**Escherichia coli Protein YdgH (ydgH)**

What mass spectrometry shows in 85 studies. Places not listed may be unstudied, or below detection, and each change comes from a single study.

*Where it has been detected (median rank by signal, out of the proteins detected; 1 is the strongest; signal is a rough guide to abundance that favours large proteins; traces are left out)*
cultured cells: no. 270 of 1600 (68 studies, middle half 210 to 370)
cultured cells (Escherichia coli with Escherichia virus T7): no. 400 of 2700 (1 study)
biofilm: no. 350 of 2100 (2 studies, 320 to 390)
adhered cells: no. 250 of 1000 (1 study)
cultured cells (Escherichia coli with Escherichia phage hildybeyeler): no. 400 of 2400 (1 study)
cultured cells (Escherichia coli with Eggerthella lenta): no. 310 of 1300 (1 study)
cultured cells (Escherichia coli with Piromyces finnis): no. 570 of 1600 (1 study)
SNU-C5 cells (Homo sapiens with Escherichia coli): no. 3900 of 9100 (1 study)

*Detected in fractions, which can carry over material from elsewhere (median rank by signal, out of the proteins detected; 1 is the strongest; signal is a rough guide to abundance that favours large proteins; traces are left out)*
cultured cells, outer membrane vesicles: no. 31 of 210 (1 study)
cultured cells, cell surface: no. 58 of 700 (1 study)
cultured cells, biomineralized gold nanoparticles: no. 46 of 230 (1 study)
cultured cells, membrane vesicles, gradient fraction 10: no. 120 of 1100 (1 study)
cultured cells, membrane vesicles, gradient fraction 8: no. 160 of 2000 (1 study)
cultured cells, membrane vesicles: no. 150 of 1500 (1 study)
cultured cells, protein aggregates: no. 190 of 2400 (1 study)
cultured cells, extracellular vesicles: no. 100 of 660 (2 studies, 33 to 180)
cultured cells, membranes: no. 160 of 1600 (2 studies, 46 to 280)
cultured cells, membrane vesicles, gradient fraction 7: no. 210 of 2000 (1 study)
cultured cells, membrane vesicles, gradient fraction 11: no. 220 of 1900 (1 study)
cultured cells, insoluble fraction: no. 230 of 2000 (2 studies, 54 to 400)
cultured cells, Tris/Triton X-100-soluble fraction: no. 150 of 820 (1 study)
cultured cells, Tris/SDS-soluble fraction: no. 140 of 650 (1 study)
cultured cells, membrane vesicles, gradient fraction 6: no. 270 of 2000 (1 study)
culture medium (Escherichia phage lambda with Escherichia coli): no. 250 of 1500 (1 study)
cultured cells, soluble fraction: no. 310 of 2100 (1 study)
cultured cells, ribosomes: no. 180 of 660 (1 study)
cultured cells, Tris-soluble fraction: no. 210 of 830 (1 study)
cultured cells, OOPS interphase: no. 260 of 1100 (1 study)
cultured cells, membrane vesicles, gradient fraction 5: no. 400 of 2000 (1 study)
cultured cells, membrane vesicles, gradient fraction 4: no. 510 of 2000 (1 study)

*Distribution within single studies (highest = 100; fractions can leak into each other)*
fractions of cultured cells: membrane vesicles, gradient fraction 8 100, membrane vesicles 92, membrane vesicles, gradient fraction 10 86, membrane vesicles, gradient fraction 7 83, down to membrane vesicles, gradient fraction 3 33
fractions of cultured cells: Tris/Triton X-100-soluble fraction 100, Tris/SDS-soluble fraction 89, Tris-soluble fraction 36

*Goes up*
90 min outgrowth vs stationary phase (0 min) — Escherichia coli K-12 cells growing in LB — 1.8-fold (n=2)
tsp deletion vs wild type — Escherichia coli K-12 MG1655 cells in late stationary phase LB culture — 1.7-fold (n=3)
EPEC-0 infection (2 h) vs uninfected — human SNU-C5 colorectal cancer cells — 12-fold (n=2)
EPEC-1 infection (2 h) vs uninfected — human SNU-C5 colorectal cancer cells — 61-fold (n=2)
EPEC-2 infection (2 h) vs uninfected — human SNU-C5 colorectal cancer cells — 49-fold (n=2)
EPEC-1 TirAA infection (2 h) vs uninfected — human SNU-C5 colorectal cancer cells — 76-fold (n=2)

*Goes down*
periplasmic hGH production (DsbA signal peptide) vs empty vector — Escherichia coli W3110 Δrha cells carrying a rhamnose-inducible expression vector, grown in LB — 2.1-fold (n=3)
periplasmic hGH production (Hbp signal peptide) vs empty vector — Escherichia coli W3110 Δrha cells carrying a rhamnose-inducible expression vector, grown in LB — 2.3-fold (n=3)
periplasmic hGH production (OmpA signal peptide) vs empty vector — Escherichia coli W3110 Δrha cells carrying a rhamnose-inducible expression vector, grown in LB — 1.9-fold (n=3)
early stationary phase vs exponential phase — OOPS interphase (protein-RNA adducts) from UV-cross-linked Escherichia coli K-12 DH5α cells grown in M9LB medium — 1.4-fold (n=3)
hfq deletion vs wild type — Escherichia coli K-12 MG1655 cells grown in Gutnick minimal medium and nitrogen-starved for 24 h — 1.3-fold (n=3)
nitroxoline-resistant mutant M10 vs wild type — Escherichia coli ATCC 25922 grown to early stationary phase in Mueller-Hinton broth — 1.6-fold (n=4)
tusA deletion vs wild type — Escherichia coli BW25113 cells grown anaerobically in LB with nitrate — 2-fold (n=3)
mnmA deletion vs wild type — Escherichia coli BW25113 cells grown anaerobically in LB with nitrate — 2.3-fold (n=3)
glucose plus casamino acids vs glucose only, strain LY177 — Escherichia coli cells grown in M9 minimal medium — 1.9-fold (n=3)
stationary phase (22 h) vs exponential phase (3 h) — Escherichia coli BLR(DE3) cells grown in Luria Bertani broth — 18-fold (n=5)

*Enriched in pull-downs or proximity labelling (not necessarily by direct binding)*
PL5 probe enrichment vs DMSO — probe-labelled proteins enriched from live Escherichia coli K12 ΔpdxJ cells — 2.1-fold (n=3)
PL7 probe enrichment vs DMSO — probe-labelled proteins enriched from live Escherichia coli K12 ΔpdxJ cells — 2.4-fold (n=3)
PL8 probe enrichment vs DMSO — probe-labelled proteins enriched from live Escherichia coli K12 ΔpdxJ cells — 3.1-fold (n=3)
PL10 probe enrichment vs DMSO — probe-labelled proteins enriched from live Escherichia coli K12 ΔpdxJ cells — 2.3-fold (n=3)
DXPS-ABP 1 adduct pull-down vs biotin control — pull-downs from Escherichia coli MG1655 lysate with immobilized DXPS-ABP 1 adducts — 3-fold (n=3, technical repeats)

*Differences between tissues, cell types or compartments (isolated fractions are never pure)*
Tris/Triton X-100-soluble fraction vs Tris-soluble fraction — Escherichia coli K-12 MG1655 cells grown in LB to early stationary phase — 4-fold higher (n=3)
Tris/SDS-soluble fraction vs Tris-soluble fraction — Escherichia coli K-12 MG1655 cells grown in LB to early stationary phase — 2.3-fold higher (n=3)
outer membrane vesicles vs parent whole bacteria — Escherichia coli cultured cells — 8.2-fold higher (n=3)